**Ras-related Rab-2A (ROHU_031673), Labeo rohita**

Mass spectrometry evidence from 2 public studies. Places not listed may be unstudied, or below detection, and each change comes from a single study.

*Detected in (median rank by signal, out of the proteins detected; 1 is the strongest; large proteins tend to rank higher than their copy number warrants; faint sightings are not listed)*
kidney	rank 320 of 820 (1 study)
intestine	rank 590 of 2000 (1 study)
kidney (Labeo rohita with Edwardsiella tarda)	rank 430 of 660 (1 study)